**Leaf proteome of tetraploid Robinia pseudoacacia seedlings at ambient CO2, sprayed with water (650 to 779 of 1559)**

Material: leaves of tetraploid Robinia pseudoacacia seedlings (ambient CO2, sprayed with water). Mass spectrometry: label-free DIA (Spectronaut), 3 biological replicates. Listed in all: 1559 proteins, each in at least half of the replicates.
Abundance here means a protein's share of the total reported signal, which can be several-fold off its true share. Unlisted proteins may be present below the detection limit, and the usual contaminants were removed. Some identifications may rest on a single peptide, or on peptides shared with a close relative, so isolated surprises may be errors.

rank	gene or accession	protein name	matched species	amount (ppm)
650	I3SWY5	UDP-glucose 6-dehydrogenase	Lotus japonicus	140
651	I3T4B2	Uncharacterized protein	Lotus japonicus	140
652	I3SKQ9	DUF953 domain-containing protein	Lotus japonicus	140
653	I3SUL7	Protein kinase domain-containing protein	Lotus japonicus	140
654	I3SX60	RRM domain-containing protein	Lotus japonicus	140
655	I3SXD3	DUF3700 domain-containing protein	Lotus japonicus	140
656	I3T3W9	NADH dehydrogenase [ubiquinone] 1 alpha subcomplex subunit 12	Lotus japonicus	140
657	I3S641	ACT domain-containing protein	Lotus japonicus	140
658	I3S3K5	PFK domain-containing protein	Lotus japonicus	140
659	Q05JX9	NmrA domain-containing protein	Lotus japonicus	130
660	I3SEH4	40S ribosomal protein S12	Lotus japonicus	130
661	I3TAC3	Rubredoxin-like domain-containing protein	Lotus japonicus	130
662	I3SA17	Short-chain dehydrogenase/reductase	Lotus japonicus	130
663	rps12-A	Small ribosomal subunit protein uS12cz/uS12cy	Lotus japonicus	130
664	nad2	NADH dehydrogenase subunit 2	Lotus japonicus	130
665	I3RZP6	VWFA domain-containing protein	Lotus japonicus	130
666	I3T1K3	RRM domain-containing protein	Lotus japonicus	130
667	I3S967	CN hydrolase domain-containing protein	Lotus japonicus	130
668	I3SQ48	Malic_M domain-containing protein	Lotus japonicus	130
669	I3SM22	Sm domain-containing protein	Lotus japonicus	130
670	A0A291NHL2	Chalcone-flavonone isomerase family protein	Lotus sessilifolius	130
671	I3SFH4	60S ribosomal protein L31	Lotus japonicus	130
672	I3S9J8	AB hydrolase-1 domain-containing protein	Lotus japonicus	130
673	I3RZA9	40S ribosomal protein S8	Lotus japonicus	130
674	I3SEP3	PCI domain-containing protein	Lotus japonicus	130
675	I3SZ96	ATP-dependent Clp protease proteolytic subunit	Lotus japonicus	130
676	I3SCY2	RRM domain-containing protein	Lotus japonicus	130
677	I3S2J9	V-type proton ATPase subunit D	Lotus japonicus	130
678	I3SIK2	PFK domain-containing protein	Lotus japonicus	130
679	I3T8P9	Proteasome subunit beta	Lotus japonicus	130
680	I3S3N8	V-type proton ATPase subunit G	Lotus japonicus	130
681	I3SR71	Uncharacterized protein	Lotus japonicus	130
682	I3SMB6	DLH domain-containing protein	Lotus japonicus	130
683	I3SC62	L-dopachrome isomerase	Lotus japonicus	130
684	I3RZM3	Mago nashi protein	Lotus japonicus	130
685	I3RZC6	T-complex protein 1 subunit alpha	Lotus japonicus	130
686	I3S1N4	DUF2012 domain-containing protein	Lotus japonicus	130
687	I3SF15	Single-stranded DNA binding protein Ssb-like OB fold domain-containing protein	Lotus japonicus	120
688	I3T6R0	Nudix hydrolase domain-containing protein	Lotus japonicus	120
689	I3SRP3	DUF3700 domain-containing protein	Lotus japonicus	120
690	I3T3A7	Uncharacterized protein	Lotus japonicus	120
691	I3S258	VOC domain-containing protein	Lotus japonicus	120
692	I3S6K8	MPN domain-containing protein	Lotus japonicus	120
693	I3SBY2	Uncharacterized protein	Lotus japonicus	120
694	I3T4W0	NAD_binding_11 domain-containing protein	Lotus japonicus	120
695	I3SNG4	NAD(P)-bd_dom domain-containing protein	Lotus japonicus	120
696	I3SB06	glutathione transferase	Lotus japonicus	120
697	A0A1C7D3W4	50S ribosomal protein L2, chloroplastic	Robinia pseudoacacia	120
698	I3SLY0	CN hydrolase domain-containing protein	Lotus japonicus	120
699	I3SBE3	Gp_dh_C domain-containing protein	Lotus japonicus	120
700	I3S513	7,8-dihydroneopterin aldolase	Lotus japonicus	120
701	I3SNC2	Calcineurin B-like protein	Lotus japonicus	120
702	I3SVW5	L51_S25_CI-B8 domain-containing protein	Lotus japonicus	120
703	I3SDX6	Peroxidase	Lotus japonicus	120
704	I3S201	NAD(P)H dehydrogenase (quinone)	Lotus japonicus	120
705	I3SFM9	Remorin C-terminal domain-containing protein	Lotus japonicus	120
706	I3T2I5	Ribosomal_S17_N domain-containing protein	Lotus japonicus	120
707	I3T4F6	Water stress and hypersensitive response domain-containing protein	Lotus japonicus	120
708	I3SP95	Epimerase domain-containing protein	Lotus japonicus	120
709	RAB11A	Ras-related protein Rab11A	Lotus japonicus	120
710	I3S3R7	GDSL esterase/lipase EXL3	Lotus japonicus	120
711	I3SLZ3	DLH domain-containing protein	Lotus japonicus	120
712	I3S009	Prohibitin	Lotus japonicus	120
713	I3SEP0	Dolichyl-diphosphooligosaccharide--protein glycosyltransferase 48 kDa subunit	Lotus japonicus	120
714	I3SMJ4	Rhodanese domain-containing protein	Lotus japonicus	120
715	I3SNQ4	Endoplasmic reticulum transmembrane protein	Lotus japonicus	120
716	U6BMS7	Ribulose bisphosphate carboxylase large chain	Hippocrepis comosa	120
717	I3T558	ArsA_ATPase domain-containing protein	Lotus japonicus	120
718	I3T8X0	NAC-A/B domain-containing protein	Lotus japonicus	120
719	I3T5C0	Dolichyl-diphosphooligosaccharide--protein glycosyltransferase 48 kDa subunit	Lotus japonicus	120
720	H9D2I2	MAP kinase kinase 2	Lotus japonicus	120
721	Q40203	RAB1C	Lotus japonicus	120
722	I3T9T5	Methylmalonate-semialdehyde dehydrogenase (CoA acylating)	Lotus japonicus	120
723	A0A2U8LNC3	Mitogen-activated protein kinase	Lotus japonicus	120
724	I3S1T0	Glucan endo-1,3-beta-D-glucosidase	Lotus japonicus	120
725	RAB11E	Ras-related protein Rab11E	Lotus japonicus	120
726	I3S4Z1	PHB domain-containing protein	Lotus japonicus	120
727	I3S8Z9	ADP-ribosylation factor 1	Lotus japonicus	120
728	I3SRV1	Glucose-6-phosphate 1-dehydrogenase	Lotus japonicus	120
729	MED20	Mediator of RNA polymerase II transcription subunit 20	Lotus japonicus	120
730	I3SXB3	CN hydrolase domain-containing protein	Lotus japonicus	110
731	I3RZZ0	Expansin	Lotus japonicus	110
732	I3SXH3	2-C-methyl-D-erythritol 2,4-cyclodiphosphate synthase	Lotus japonicus	110
733	I3SYA1	Serine carboxypeptidase-like 50	Lotus japonicus	110
734	I3RZH1	40S ribosomal protein S3a	Lotus japonicus	110
735	I3SYA8	PMR5N domain-containing protein	Lotus japonicus	110
736	I3S9W8	Aldo_ket_red domain-containing protein	Lotus japonicus	110
737	I3SL53	Phosphomannomutase	Lotus japonicus	110
738	I3SZQ1	60S ribosomal protein L27	Lotus japonicus	110
739	I3SW99	Protein groES	Lotus japonicus	110
740	I3T0D7	GDSL esterase/lipase	Lotus japonicus	110
741	I3SVH6	ATP-dependent Clp protease proteolytic subunit	Lotus japonicus	110
742	APP1	Aminopeptidase P1	Lotus japonicus	110
743	I3T169	small monomeric GTPase	Lotus japonicus	110
744	I3S294	Ferrochelatase	Lotus japonicus	110
745	I3S901	Aminotran_1_2 domain-containing protein	Lotus japonicus	110
746	I3S1J7	Sulfurtransferase	Lotus japonicus	110
747	I3SD25	Proliferating cell nuclear antigen	Lotus japonicus	110
748	A1YZD2	Chitinase-related agglutinin	Robinia pseudoacacia	110
749	I3SBA2	Glutamine amidotransferase type-1 domain-containing protein	Lotus japonicus	110
750	I3S5X5	V-type proton ATPase subunit F	Lotus japonicus	110
751	I3S7K3	Ribosomal_L18e/L15P domain-containing protein	Lotus japonicus	110
752	X4Z1M5	Clathrin heavy chain	Lotus japonicus	110
753	I3SFR0	V-SNARE domain-containing protein	Lotus japonicus	110
754	I3T7W3	PFK domain-containing protein	Lotus japonicus	110
755	I3SNE6	5'-deoxynucleotidase	Lotus japonicus	110
756	I3SYP6	S-adenosylmethionine transporter	Lotus japonicus	110
757	I3T709	Uncharacterized protein	Lotus japonicus	110
758	I3SE04	Mannan endo-1,4-beta-mannosidase	Lotus japonicus	110
759	I3T4L8	Peptidyl-prolyl cis-trans isomerase	Lotus japonicus	110
760	I3S8S5	Signal recognition particle 9 kDa protein	Lotus japonicus	100
761	I3S3W2	PCI domain-containing protein	Lotus japonicus	100
762	I3S518	Ribosomal_L18e/L15P domain-containing protein	Lotus japonicus	100
763	I3T009	Aldo_ket_red domain-containing protein	Lotus japonicus	100
764	I3SMY8	Trafficking protein particle complex subunit	Lotus japonicus	100
765	I3SUX8	30S ribosomal protein S13, chloroplastic	Lotus japonicus	100
766	I3T468	PPM-type phosphatase domain-containing protein	Lotus japonicus	100
767	I3SC15	Sm domain-containing protein	Lotus japonicus	100
768	I3SC95	MORF/ORRM1/DAG-like MORF domain-containing protein	Lotus japonicus	100
769	I3S4V8	CAAX prenyl protease	Lotus japonicus	100
770	I3S4K5	Sep15_SelM domain-containing protein	Lotus japonicus	100
771	I3SDE1	RRM domain-containing protein	Lotus japonicus	100
772	I3T2M9	Peroxisomal membrane protein 11C	Lotus japonicus	100
773	I3SCC2	Serine protease EDA2	Lotus japonicus	100
774	I3T4I7	Chlororespiratory reduction 6	Lotus japonicus	100
775	I3SXS0	Thioredoxin domain-containing protein	Lotus japonicus	100
776	I3S8Z1	Transmembrane protein	Lotus japonicus	100
777	A0A1C7D499	Photosystem I assembly protein Ycf3	Robinia pseudoacacia	100
778	I3S0N8	Protein kinase domain-containing protein	Lotus japonicus	100
779	I3SH51	Ribosomal_L18_c domain-containing protein	Lotus japonicus	100